Type III secretion outer membrane protein PopN (popN) in Pseudomonas aeruginosa

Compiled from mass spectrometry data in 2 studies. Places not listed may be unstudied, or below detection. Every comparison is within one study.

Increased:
  Pseudomonas aeruginosa UCBPP-PA14 cells in MOPS minimal medium | nutrient-replete growth vs 48 h nitrogen starvation | 2.1× (n=4)

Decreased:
  Pseudomonas aeruginosa clinical isolate LESB58 grown in cation-adjusted Mueller-Hinton broth | hydrogen peroxide (2 h) vs untreated 2 h control | 23× (n=4)
  Pseudomonas aeruginosa clinical isolate LESB58 grown in cation-adjusted Mueller-Hinton broth | carbenicillin (4 h) vs untreated 4 h control | 4.6× (n=4)